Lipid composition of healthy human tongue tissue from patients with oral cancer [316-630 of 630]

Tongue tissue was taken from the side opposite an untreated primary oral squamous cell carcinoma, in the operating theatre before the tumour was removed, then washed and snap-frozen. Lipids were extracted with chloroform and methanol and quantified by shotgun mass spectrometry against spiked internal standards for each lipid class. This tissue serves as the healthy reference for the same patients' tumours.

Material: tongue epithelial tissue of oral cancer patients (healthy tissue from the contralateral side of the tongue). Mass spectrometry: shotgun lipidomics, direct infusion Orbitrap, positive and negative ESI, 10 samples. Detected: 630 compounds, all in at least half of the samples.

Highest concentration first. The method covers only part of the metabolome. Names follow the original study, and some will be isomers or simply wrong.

316. LPC 16:1
317. Cer 42:0;O2
318. PE O-17:1/18:1
319. PA 18:0_20:3
320. LPE 20:4
321. PC O-16:1_20:3
322. TG 47:2
323. TG 42:1
324. HexCer 44:0;O3
325. HexCer 42:0;O2
326. Cer 40:1;O2
327. PE O-16:0/20:4
328. PE 16:1_18:2
329. PS 18:0_19:1
330. PE 18:2_20:4
331. PC 16:1_20:1
332. HexCer 34:1;O3
333. PI 16:0_22:5
334. PE O-16:0/18:1
335. PI 18:0_20:2
336. PC 18:0_18:3
337. PG 18:1_18:1
338. LPA 18:1
339. PE 18:1_20:1
340. PE 18:0_20:5
341. PS 18:2_22:0
342. PI 17:0_20:4
343. PC O-16:1_22:4
344. SM 38:0;O2
345. PC 18:2_18:3
346. PS 18:1_20:2
347. PE O-18:0/18:2
348. PC 14:0_17:0
349. PC O-18:0/20:4
350. PC O-17:0_17:1
351. SM 34:0;O3
352. PI 16:0_22:4
353. PE O-16:0/20:5
354. DG 18:1_18:3
355. PG 16:0_18:0
356. PC O-18:2_18:1
357. PS 18:2_24:0
358. PE O-18:0/20:4
359. PE 18:1_18:3
360. PC O-16:2_18:1
361. PS 18:1_21:0
362. PS 18:1_23:0
363. PE 16:1_20:4
364. PC O-16:1_16:1
365. LPC 20:4
366. PC 18:1_22:4
367. PS 17:1_18:0
368. PS 18:1_24:3
369. SM 42:1;O3
370. HexCer 40:0;O3
371. LPI 18:0
372. HexCer 34:1;O2
373. DG 18:2_18:2
374. PC 16:0_20:6
375. PA 18:0_20:4
376. PC O-17:1_20:4
377. LPA 18:0
378. LPE O-18:1
379. PE 16:1_22:4
380. PC O-18:0_18:2
381. PI 14:0_18:0
382. PI 16:0_20:2
383. PS 18:2_24:1
384. PI 18:2_20:4
385. Cer 44:0;O2
386. PE 14:0_16:1
387. PE O-16:1/24:4
388. PC 16:1_18:3
389. PE 17:0_18:2
390. PE O-17:1/22:4
391. PC 15:0_17:0
392. PA 18:1_18:1
393. PE O-16:2/20:4
394. PI 18:1_22:4
395. HexCer 42:2;O2
396. SM 40:0;O2
397. PS 18:1_22:4
398. PI 17:0_18:1
399. DG 16:0_20:3
400. PE O-16:1/24:5
401. LPI 20:4
402. PC O-18:0_14:0
403. HexCer 40:0;O2
404. SM 38:2;O2
405. PC O-18:1/16:1
406. PS 18:0_22:1
407. PE 16:0_20:2
408. PE O-16:1/20:2
409. PE 18:1_22:1
410. PC O-18:1_18:1
411. PC 17:0_20:3
412. HexCer 44:0;O2
413. PI 16:0_20:1
414. PE 16:1_20:3
415. PE O-18:1/16:0
416. PG 18:0_18:2
417. PS 18:1_20:3
418. PI 17:0_17:0
419. Cer 36:0;O2
420. PS 18:2_20:0
421. Cer 34:2;O2
422. PE 16:0_20:1
423. Cer 38:1;O2
424. PE 16:0_16:0
425. PC O-18:0_16:1
426. PC 15:0_18:0
427. DG 16:1_16:1
428. PC 18:2_19:1
429. PE 18:0_18:3
430. PE 18:1_20:2
431. PS 16:1_24:0
432. CL 68:2
433. PE O-16:0/22:4
434. PE O-18:0/20:1
435. LPE 16:0
436. HexCer 40:1;O2
437. Cer 40:0;O2
438. PS 16:0_20:3
439. PC O-16:0_22:5
440. DG 18:1_20:3
441. SM 42:2;O3
442. PA 16:0_16:0
443. HexCer 40:0;O4
444. PE O-16:1/22:3
445. PE O-17:1/16:1
446. PC 15:0_17:1
447. PI 18:1_22:5
448. PE 18:2_20:1
449. CL 72:9
450. Cer 44:2;O2
451. PI 17:1_18:0
452. PS 16:1_22:0
453. PC O-17:0_20:5
454. PE O-18:1/20:1
455. Cer 32:1;O2
456. PE 20:4_20:4
457. PE 17:0_20:4
458. PC 16:0_22:3
459. PC 20:1_20:4
460. PE O-17:0/22:5
461. PE O-16:1/17:1
462. PE 18:1_20:5
463. Cer 38:0;O2
464. Cer 42:0;O3
465. PE 18:1_20:0
466. PE O-17:2/16:0
467. PG 16:1_18:1
468. PC O-18:0/16:0
469. PS 18:2_20:1
470. PS 18:1_22:3
471. PC 18:2_19:0
472. PI 18:1_20:2
473. PE O-16:0/22:6
474. PI 16:1_18:2
475. PE 20:1_20:4
476. PE 18:0_20:2
477. PE O-18:0/22:5
478. Cer 42:1;O3
479. PE O-16:1/18:3
480. PC 15:0_15:0
481. PE 18:2_20:3
482. PA 16:1_18:1
483. PC 17:0_17:1
484. PE O-17:0/22:6
485. PE 14:0_18:1
486. PE O-16:0/16:1
487. PC O-16:2_16:0
488. PC O-18:0_20:6
489. PI 20:1_20:4
490. HexCer 44:1;O4
491. LPS 18:2
492. HexCer 38:0;O4
493. PE O-16:2/16:0
494. PI 14:0_18:1
495. PE O-16:2/18:1
496. Cer 40:2;O2
497. HexCer 34:0;O2
498. PE O-18:0/20:5
499. DG 14:0_18:2
500. Cer 44:0;O3
501. DG 16:0_22:4
502. Cer 36:2;O2
503. PI 17:0_18:2
504. PS 17:0_17:1
505. PE 16:0_19:1
506. PC O-16:2_18:0
507. PC 20:2_20:4
508. PE 18:2_22:4
509. PC O-17:1_15:0
510. PE O-18:2/18:0
511. PE O-18:2/20:1
512. PS 18:0_24:1
513. PC O-18:2_16:1
514. PE O-16:1/22:1
515. DG 16:0_22:5
516. PS 17:1_18:1
517. PC 18:2_20:0
518. HexCer 42:2;O3
519. PE O-16:2/18:0
520. PI 17:1_18:1
521. PI 15:0_18:1
522. PC O-16:0_20:5
523. Cer 44:1;O3
524. PC O-16:1_18:0
525. HexCer 42:1;O4
526. PI 16:0_17:1
527. PC 18:0_20:1
528. PC O-17:1_17:1
529. HexCer 44:2;O3
530. PI 20:0_20:4
531. PS 17:0_18:2
532. PC O-16:0_20:3
533. PS 18:0_18:3
534. PS 16:1_24:1
535. PI 18:1_20:1
536. DG 16:0_20:1
537. PC O-18:1_20:3
538. PC 16:0_22:1
539. PS 16:1_20:0
540. LPE 16:2
541. PS 20:4_22:0
542. PE O-18:2/18:3
543. DG 16:0_20:2
544. PE O-16:1/22:2
545. DG 16:0_18:3
546. PE O-18:1/24:5
547. PE 18:2_20:2
548. PE 17:1_20:3
549. PC O-18:2_20:3
550. PC O-17:0_17:0
551. PS 16:1_20:1
552. LPG 18:1
553. PE O-17:2/18:1
554. PE O-18:1/20:2
555. PE 18:0_20:1
556. PE O-16:0/20:3
557. PC O-18:1_14:0
558. PE 16:1_20:1
559. PC O-17:1_17:0
560. PE O-17:0/20:4
561. PI 17:0_17:1
562. PC 14:0_20:3
563. PE O-18:2/14:0
564. PC O-16:0_22:4
565. PE O-18:2/20:2
566. PE 14:0_18:0
567. Cer 40:0;O3
568. PE O-18:0/20:3
569. PC O-18:2_18:0
570. PS 16:1_22:1
571. PE O-18:2/24:4
572. Cer 34:0;O3
573. PI 16:1_17:0
574. PC 14:0_17:1
575. PC 17:1_17:1
576. PE 17:1_17:1
577. PI 18:2_20:1
578. PI 16:1_20:1
579. PE 18:1_24:1
580. PS 20:0_20:4
581. PE O-18:0/16:1
582. PE O-17:2/18:0
583. PE O-16:2/18:2
584. PG 16:0_20:4
585. PE 16:0_18:3
586. PG 16:0_18:2
587. PI 16:0_17:0
588. PE O-18:2/17:1
589. PI 18:2_20:3
590. PS 20:3_22:0
591. PS 16:0_24:1
592. PI 15:0_18:0
593. PE 17:0_17:1
594. PC O-18:2_14:0
595. PE O-17:1/17:1
596. PE 20:0_20:4
597. PE O-17:2/17:1
598. PE O-18:2/22:3
599. PE O-17:0/17:1
600. LPG 18:2
601. PA 18:1_20:3
602. PE 20:2_20:4
603. PC 15:0_20:1
604. PG 18:2_18:2
605. PI 17:0_19:2
606. PS 17:1_17:1
607. PC O-16:0/18:3
608. PE O-18:1/18:3
609. PE O-18:1/14:0
610. PE O-17:1/20:3
611. DG 16:1_20:1
612. PE 16:1_20:2
613. PI 15:0_19:2
614. PS 17:1_22:0
615. PE O-18:1/17:1
616. PC 17:0_20:2
617. PC O-16:0/18:0
618. PE 15:0_17:1
619. PS 17:1_24:0
620. PE O-18:2/15:0
621. PE O-17:1/17:0
622. PE O-18:2/17:0
623. PE O-17:0/18:3
624. DG 15:0_15:0
625. PC O-16:1_20:2
626. PE O-16:1/19:1
627. PI 17:1_17:1
628. PC O-17:2_17:0
629. PC O-16:0_20:2
630. PC O-16:1_20:1